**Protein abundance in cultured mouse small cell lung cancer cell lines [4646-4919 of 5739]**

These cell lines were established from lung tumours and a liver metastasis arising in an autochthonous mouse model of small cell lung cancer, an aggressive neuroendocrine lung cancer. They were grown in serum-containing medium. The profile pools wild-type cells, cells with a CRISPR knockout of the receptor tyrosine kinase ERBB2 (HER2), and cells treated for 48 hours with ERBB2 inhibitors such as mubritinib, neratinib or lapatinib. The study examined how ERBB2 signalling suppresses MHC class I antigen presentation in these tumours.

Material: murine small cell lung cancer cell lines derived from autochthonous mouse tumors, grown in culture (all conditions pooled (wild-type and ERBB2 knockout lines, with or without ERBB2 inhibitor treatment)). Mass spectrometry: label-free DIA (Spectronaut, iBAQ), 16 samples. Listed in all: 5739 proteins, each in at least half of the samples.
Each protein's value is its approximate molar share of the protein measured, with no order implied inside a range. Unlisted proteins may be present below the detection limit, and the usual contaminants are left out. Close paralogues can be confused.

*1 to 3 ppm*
Abcd1, ATP-binding cassette sub-family D member 1 [P48410]
Abcg2, Broad substrate specificity ATP-binding cassette transporter ABCG2 [Q7TMS5]
Abhd13, Protein ABHD13 [Q80UX8]
Abhd5, 1-acylglycerol-3-phosphate O-acyltransferase ABHD5 [Q9DBL9]
Acox3, Peroxisomal acyl-coenzyme A oxidase 3 [Q9EPL9]
Actr8, Actin-related protein 8 [Q8R2S9]
Adam17, Disintegrin and metalloproteinase domain-containing protein 17 [Q9Z0F8]
Adgrg6, Adhesion G-protein coupled receptor G6 [Q6F3F9]
Adgrl2, Adhesion G protein-coupled receptor L2 [Q8JZZ7]
Ahr, Aryl hydrocarbon receptor [P30561]
Ajuba, LIM domain-containing protein ajuba [Q91XC0]
Ak4, Adenylate kinase 4, mitochondrial [Q9WUR9]
Akt3, RAC-gamma serine/threonine-protein kinase [Q9WUA6]
Aldh5a1, Succinate-semialdehyde dehydrogenase, mitochondrial [Q8BWF0]
Alg1, Chitobiosyldiphosphodolichol beta-mannosyltransferase [Q921Q3]
Alkbh8, tRNA (carboxymethyluridine(34)-5-O)-methyltransferase ALKBH8 [Q80Y20]
Angptl2, Angiopoietin-related protein 2 [Q9R045]
Aplp2, Amyloid beta precursor like protein 2 [Q06335]
Appbp2, Amyloid protein-binding protein 2 [Q9DAX9]
Arap1, Arf-GAP with Rho-GAP domain, ANK repeat and PH domain-containing protein 1 [Q4LDD4]
Arb2a, Cotranscriptional regulator ARB2A [Q3TNH5]
Arhgap18, Rho GTPase-activating protein 18 [Q8K0Q5]
Arhgap29, Rho GTPase-activating protein 29 [Q8CGF1]
Arhgef28, Rho guanine nucleotide exchange factor 28 [P97433]
Arid1b, AT-rich interactive domain-containing protein 1B [E9Q4N7]
Arid4b, AT-rich interactive domain-containing protein 4B [A2CG63]
Asap1, Arf-GAP with SH3 domain, ANK repeat and PH domain-containing protein 1 [Q9QWY8]
Atm, Serine-protein kinase ATM [Q62388]
Atpaf2, ATP synthase mitochondrial F1 complex assembly factor 2 [Q91YY4]
Bcl2, Apoptosis regulator Bcl-2 [P10417]
Bend3, BEN domain-containing protein 3 [Q6PAL0]
Bpgm, Bisphosphoglycerate mutase [P15327]
Bpnt2, Golgi-resident adenosine 3',5'-bisphosphate 3'-phosphatase [Q80V26]
C9orf72, Guanine nucleotide exchange factor C9orf72 homolog [Q6DFW0]
Cacul1, CDK2-associated and cullin domain-containing protein 1 [Q8R0X2]
Camsap2, Calmodulin-regulated spectrin-associated protein 2 [Q8C1B1]
Card10, Caspase recruitment domain-containing protein 10 [P58660]
Ccdc85c, Coiled-coil domain-containing protein 85C [E9Q6B2]
Ccdc90b, Coiled-coil domain-containing protein 90B, mitochondrial [Q8C3X2]
Cdc42ep3, Cdc42 effector protein 3 [Q9CQC5]
Cdca8, Borealin [Q8BHX3]
Cdk13, Cyclin-dependent kinase 13 [Q69ZA1]
Cdk8, Cyclin-dependent kinase 8 [Q8R3L8]
Cdkn2a, Tumor suppressor ARF [Q64364]
Cemip2, Cell surface hyaluronidase [Q5FWI3]
Chek1, Serine/threonine-protein kinase Chk1 [O35280]
Chmp1b2, Charged multivesicular body protein 1B2 [Q9CQD4]
Chtf18, Chromosome transmission fidelity protein 18 homolog [Q8BIW9]
Cibar1, CBY1-interacting BAR domain-containing protein 1 [Q8BP22]
Clcn7, H(+)/Cl(-) exchange transporter 7 [O70496]
Cldn23, Claudin-23 [Q9D7D7]
Cpne8, Copine-8 [Q9DC53]
Csf1, Macrophage colony-stimulating factor 1 [P07141]
Csnk1e, Casein kinase I isoform epsilon [Q9JMK2]
Ctnna2, Catenin alpha-2 [Q61301]
Cwh43, PGAP2-interacting protein [Q91YL7]
Cxxc1, CXXC-type zinc finger protein 1 [Q9CWW7]
D2hgdh, D-2-hydroxyglutarate dehydrogenase, mitochondrial [Q8CIM3]
Dab2ip, Disabled homolog 2-interacting protein [Q3UHC7]
Dcaf1, DDB1- and CUL4-associated factor 1 [Q80TR8]
Ddrgk1, DDRGK domain-containing protein 1 [Q80WW9]
Dhrsx, Polyprenol dehydrogenase [Q8VBZ0]
Dhx32, Putative pre-mRNA-splicing factor ATP-dependent RNA helicase DHX32 [Q8BZS9]
Dhx57, Putative ATP-dependent RNA helicase DHX57 [Q6P5D3]
Dmac2l, ATP synthase subunit s, mitochondrial [Q9CRA7]
Dmap1, DNA methyltransferase 1-associated protein 1 [Q9JI44]
Dnajc17, DnaJ homolog subfamily C member 17 [Q91WT4]
Dnmbp, Dynamin-binding protein [Q6TXD4]
Dpp7, Dipeptidyl peptidase 2 [Q9ET22]
Dus4l, tRNA-dihydrouridine(20a/20b) synthase [NAD(P)+]-like [Q32M08]
Eif2ak4, eIF-2-alpha kinase GCN2 [Q9QZ05]
Eps8, Epidermal growth factor receptor kinase substrate 8 [Q08509]
Ercc1, DNA excision repair protein ERCC-1 [P07903]
Espl1, Separin [P60330]
Ess2, Splicing factor ESS-2 homolog [O70279]
F8a1, 40-kDa huntingtin-associated protein [Q00558]
Fahd2a, Oxaloacetate tautomerase Fahd2a, mitochondrial [Q3TC72]
Fam241a, Uncharacterized protein FAM241A [Q9CZL2]
Fam76b, Protein FAM76B [Q80XP8]
Fam83d, Protein FAM83D [Q9D7I8]
Fdxr, NADPH:adrenodoxin oxidoreductase, mitochondrial [Q61578]
Fech, Ferrochelatase, mitochondrial [P22315]
Fkbp15, FK506-binding protein 15 [Q6P9Q6]
Flcn, Folliculin [Q8QZS3]
Fmn1, Formin-1 [Q05860]
Foxp4, Forkhead box protein P4 [Q9DBY0]
Frk, Tyrosine-protein kinase FRK [Q922K9]
Frmd6, FERM domain-containing protein 6 [Q8C0V9]
Galc, Galactocerebrosidase [P54818]
Gbe1, 1,4-alpha-glucan-branching enzyme [Q9D6Y9]
Gga3, ADP-ribosylation factor-binding protein GGA3 [Q8BMI3]
Gid4, Glucose-induced degradation protein 4 homolog [Q9CPY6]
Gle1, mRNA export factor GLE1 [Q8R322]
Glt8d1, Glycosyltransferase 8 domain-containing protein 1 [Q6NSU3]
Gmeb2, Glucocorticoid modulatory element-binding protein 2 [P58929]
Gne, Bifunctional UDP-N-acetylglucosamine 2-epimerase/N-acetylmannosamine kinase [Q91WG8]
Gpat3, Glycerol-3-phosphate acyltransferase 3 [Q8C0N2]
Gpat4, Glycerol-3-phosphate acyltransferase 4 [Q8K2C8]
Gtf3c1, General transcription factor 3C polypeptide 1 [Q8K284]
Hgsnat, Heparan-alpha-glucosaminide N-acetyltransferase [Q3UDW8]
Hif1an, Hypoxia-inducible factor 1-alpha inhibitor [Q8BLR9]
Hip1, Huntingtin-interacting protein 1 [Q8VD75]
Hpdl, 4-hydroxyphenylpyruvate dioxygenase-like protein [Q8K248]
Hspa13, Heat shock 70 kDa protein 13 [Q8BM72]
Iba57, Iron-sulfur cluster assembly factor IBA57, mitochondrial [Q8CAK1]
Ifrd2, Interferon-related developmental regulator 2 [Q9D8U0]
Igfbp4, Insulin-like growth factor-binding protein 4 [P47879]
Ing1, Inhibitor of growth protein 1 [Q9QXV3]
Ints2, Integrator complex subunit 2 [Q80UK8]
Ints8, Integrator complex subunit 8 [Q80V86]
Iqcb1, IQ calmodulin-binding motif-containing protein 1 [Q8BP00]
Irf6, Interferon regulatory factor 6 [P97431]
Irs2, Insulin receptor substrate 2 [P81122]
Itpr2, Inositol 1,4,5-trisphosphate-gated calcium channel ITPR2 [Q9Z329]
Itprip, Inositol 1,4,5-trisphosphate receptor-interacting protein [Q3TNL8]
Itsn1, Intersectin-1 [Q9Z0R4]
Jmjd7, Bifunctional peptidase and (3S)-lysyl hydroxylase Jmjd7 [P0C872]
Kiaa2013, Uncharacterized protein KIAA2013 [Q91X21]
Kif1b, Kinesin-like protein KIF1B [Q60575]
Kif1c, Kinesin-like protein KIF1C [O35071]
Klf13, Krueppel-like factor 13 [Q9JJZ6]
Klhdc10, Kelch domain-containing protein 10 [Q6PAR0]
Klhdc2, Kelch domain-containing protein 2 [Q4G5Y1]
Kri1, Protein KRI1 homolog [Q8VDQ9]
Lama5, Laminin subunit alpha-5 [Q61001]
Lamc1, Laminin subunit gamma-1 [P02468]
Lats1, Serine/threonine-protein kinase LATS1 [Q8BYR2]
Lrsam1, E3 ubiquitin-protein ligase LRSAM1 [Q80ZI6]
Lzts2, Leucine zipper putative tumor suppressor 2 [Q91YU6]
Macir, Macrophage immunometabolism regulator [Q8VEB3]
Maged1, Melanoma-associated antigen D1 [Q9QYH6]
Man2c1, Alpha-mannosidase 2C1 [Q91W89]
Map3k7, Mitogen-activated protein kinase kinase kinase 7 [Q62073]
Map4k4, Mitogen-activated protein kinase kinase kinase kinase 4 [P97820]
Maz, Myc-associated zinc finger protein [P56671]
Mbnl3, Muscleblind-like protein 3 [Q8R003]
Mboat1, Membrane-bound glycerophospholipid O-acyltransferase 1 [Q8BH98]
Med23, Mediator of RNA polymerase II transcription subunit 23 [Q80YQ2]
Mgrn1, E3 ubiquitin-protein ligase MGRN1 [Q9D074]
Micu2, Calcium uptake protein 2, mitochondrial [Q8CD10]
Mindy1, Ubiquitin carboxyl-terminal hydrolase MINDY-1 [Q76LS9]
Mmaa, Methylmalonic aciduria type A homolog, mitochondrial [Q8C7H1]
Mme, Neprilysin [Q61391]
Msra, Mitochondrial peptide methionine sulfoxide reductase [Q9D6Y7]
Mtm1, Myotubularin [Q9Z2C5]
Mtor, Serine/threonine-protein kinase mTOR [Q9JLN9]
Mttp, Microsomal triglyceride transfer protein large subunit [O08601]
Nab2, NGFI-A-binding protein 2 [Q61127]
Nbn, Nibrin [Q9R207]
Ncapg2, Condensin-2 complex subunit G2 [Q6DFV1]
Ncor1, Nuclear receptor corepressor 1 [Q60974]
Ncs1, Neuronal calcium sensor 1 [Q8BNY6]
Nectin4, Nectin-4 [Q8R007]
Ngrn, Neugrin [Q99KS2]
Nr2c2ap, Nuclear receptor 2C2-associated protein [Q3TV70]
Nr3c1, Glucocorticoid receptor [P06537]
Nudt12, NAD-capped RNA hydrolase NUDT12 [Q9DCN1]
Orc1, Origin recognition complex subunit 1 [Q9Z1N2]
Padi1, Protein-arginine deiminase type-1 [Q9Z185]
Pank3, Pantothenate kinase 3 [Q8R2W9]
Pccb, Propionyl-CoA carboxylase beta chain, mitochondrial [Q99MN9]
Pcif1, mRNA (2'-O-methyladenosine-N(6)-)-methyltransferase [P59114]
Peak1, Inactive tyrosine-protein kinase PEAK1 [Q69Z38]
Phldb1, Pleckstrin homology-like domain family B member 1 [Q6PDH0]
Pi4kb, Phosphatidylinositol 4-kinase beta [Q8BKC8]
Pik3c3, Phosphatidylinositol 3-kinase catalytic subunit type 3 [Q6PF93]
Pik3cb, Phosphatidylinositol 4,5-bisphosphate 3-kinase catalytic subunit beta isoform [Q8BTI9]
Pir, Pirin [Q9D711]
Pithd1, PITH domain-containing protein 1 [Q8BWR2]
Pla2g6, 85/88 kDa calcium-independent phospholipase A2 [P97819]
Plekha7, Pleckstrin homology domain-containing family A member 7 [Q3UIL6]
Pnpla6, Patatin-like phospholipase domain-containing protein 6 [Q3TRM4]
Pole, DNA polymerase epsilon catalytic subunit A [Q9WVF7]
Polr1g, DNA-directed RNA polymerase I subunit RPA34 [Q76KJ5]
Polr2m, DNA-directed RNA polymerase II subunit GRINL1A [Q6P6I6]
Polr3h, DNA-directed RNA polymerase III subunit RPC8 [Q9D2C6]
Ppic, Peptidyl-prolyl cis-trans isomerase C [P30412]
Ppp1r12b, Protein phosphatase 1 regulatory subunit 12B [Q8BG95]
Prcp, Lysosomal Pro-X carboxypeptidase [Q7TMR0]
Prl7c1, Prolactin-7C1 [Q9CRB5]
Ptpra, Receptor-type tyrosine-protein phosphatase alpha [P18052]
Pusl1, tRNA pseudouridine synthase-like 1 [A2ADA5]
Q9CYI0, Protein Njmu-R1
Rab3ip, Rab-3A-interacting protein [Q68EF0]
Rabl2, Rab-like protein 2A [E9Q9D5]
Rabl6, Rab-like protein 6 [Q5U3K5]
Rad18, E3 ubiquitin-protein ligase RAD18 [Q9QXK2]
Ralbp1, RalA-binding protein 1 [Q62172]
Rassf7, Ras association domain-containing protein 7 [Q9DD19]
Rbm5, RNA-binding protein 5 [Q91YE7]
Retreg1, Reticulophagy regulator 1 [Q8VE91]
Rin3, Ras and Rab interactor 3 [P59729]
Riox2, Ribosomal oxygenase 2 [Q8CD15]
Rnaseh1, Ribonuclease H1 [O70338]
Rock1, Rho-associated protein kinase 1 [P70335]
Rps6kb2, Ribosomal protein S6 kinase beta-2 [Q9Z1M4]
Runx2, Runt-related transcription factor 2 [Q08775]
Rusf1, RUS family member 1 [Q91W34]
Sac3d1, SAC3 domain-containing protein 1 [A6H687]
Samd9l, Sterile alpha motif domain-containing protein 9-like [Q69Z37]
Scaf1, Splicing factor, arginine/serine-rich 19 [Q5U4C3]
Scarb1, Scavenger receptor class B member 1 [Q61009]
Sec11c, Signal peptidase complex catalytic subunit SEC11C [Q9D8V7]
Sec22a, Vesicle-trafficking protein SEC22a [Q8BH47]
Selenot, Thioredoxin reductase-like selenoprotein T [P62342]
Septin10, Septin-10 [Q8C650]
Serpinf1, Pigment epithelium-derived factor [P97298]
Setd1a, Histone-lysine N-methyltransferase SETD1A [E9PYH6]
Setd2, Histone-lysine N-methyltransferase SETD2 [E9Q5F9]
Setx, Probable helicase senataxin [A2AKX3]
Sgf29, SAGA-associated factor 29 [Q9DA08]
Sh3pxd2a, SH3 and PX domain-containing protein 2A [O89032]
Sh3yl1, SH3 domain-containing YSC84-like protein 1 [O08641]
Shc2, SHC-transforming protein 2 [Q8BMC3]
Sik3, Serine/threonine-protein kinase SIK3 [Q6P4S6]
Sin3b, Paired amphipathic helix protein Sin3b [Q62141]
Sipa1l1, Signal-induced proliferation-associated 1-like protein 1 [Q8C0T5]
Slc12a9, Solute carrier family 12 member 9 [Q99MR3]
Slc20a1, Sodium-dependent phosphate transporter 1 [Q61609]
Slc29a1, Equilibrative nucleoside transporter 1 [Q9JIM1]
Slc6a6, Sodium- and chloride-dependent taurine transporter [O35316]
Smcr8, Guanine nucleotide exchange protein SMCR8 [Q3UMB5]
Smg5, Nonsense-mediated mRNA decay factor SMG5 [Q6ZPY2]
Smox, Spermine oxidase [Q99K82]
Smug1, Single-strand selective monofunctional uracil DNA glycosylase [Q6P5C5]
Snx24, Sorting nexin-24 [Q9CRB0]
Spen, Msx2-interacting protein [Q62504]
Spns1, Protein spinster homolog 1 [Q8R0G7]
Stag1, Cohesin subunit SA-1 [Q9D3E6]
Stard13, StAR-related lipid transfer protein 13 [Q923Q2]
Stard5, StAR-related lipid transfer protein 5 [Q9EPQ7]
Sumf1, Formylglycine-generating enzyme [Q8R0F3]
Synm, Synemin [Q70IV5]
Tacc2, Transforming acidic coiled-coil-containing protein 2 [Q9JJG0]
Tapbpl, Tapasin-related protein [Q8VD31]
Tbc1d12, TBC1 domain family member 12 [Q6A039]
Tle4, Transducin-like enhancer protein 4 [Q62441]
Tmem63a, Mechanosensitive cation channel TMEM63A [Q91YT8]
Tmtc3, Protein O-mannosyl-transferase TMTC3 [Q8BRH0]
Tnfaip8, Tumor necrosis factor alpha-induced protein 8 [Q921Z5]
Tor3a, Torsin-3A [Q9ER38]
Traf2, TNF receptor-associated factor 2 [P39429]
Trim26, Tripartite motif-containing protein 26 [Q99PN3]
Trim35, E3 ubiquitin-protein ligase TRIM35 [Q8C006]
Trmu, Mitochondrial tRNA-specific 2-thiouridylase 1 [Q9DAT5]
Trub1, Pseudouridylate synthase TRUB1 [Q8C0D0]
Ttl, Tubulin--tyrosine ligase [P38585]
Tut7, Terminal uridylyltransferase 7 [Q5BLK4]
Uaca, Uveal autoantigen with coiled-coil domains and ankyrin repeats [Q8CGB3]
Ubr3, E3 ubiquitin-protein ligase UBR3 [Q5U430]
Unc5b, Netrin receptor UNC5B [Q8K1S3]
Usp22, Ubiquitin carboxyl-terminal hydrolase 22 [Q5DU02]
Usp24, Ubiquitin carboxyl-terminal hydrolase 24 [B1AY13]
Vps37c, Vacuolar protein sorting-associated protein 37C [Q8R105]
Vrk2, Serine/threonine-protein kinase VRK2 [Q8BN21]
Vwa8, von Willebrand factor A domain-containing protein 8 [Q8CC88]
Wbp4, WW domain-binding protein 4 [Q61048]
Wdr11, WD repeat-containing protein 11 [Q8K1X1]
Wdr54, WD repeat-containing protein 54 [Q9R0D8]
Wdr76, WD repeat-containing protein 76 [A6PWY4]
Wls, Protein wntless homolog [Q6DID7]
Wwc1, Protein KIBRA [Q5SXA9]
Wwp2, NEDD4-like E3 ubiquitin-protein ligase WWP2 [Q9DBH0]
Xpo6, Exportin-6 [Q924Z6]
Zfyve27, Protrudin [Q3TXX3]
Zmym2, Zinc finger MYM-type protein 2 [Q9CU65]
Zmynd19, Zinc finger MYND domain-containing protein 19 [Q9CQG3]
Znf277, Zinc finger protein 277 [E9Q6D6]
Znf281, Zinc finger protein 281 [Q99LI5]
Znf638, Zinc finger protein 638 [Q61464]
Znf740, Zinc finger protein 740 [Q6NZQ6]
Znfx1, NFX1-type zinc finger-containing protein 1 [Q8R151]
Znhit2, Zinc finger HIT domain-containing protein 2 [Q9QY66]
Zzef1, Zinc finger ZZ-type and EF-hand domain-containing protein 1 [Q5SSH7]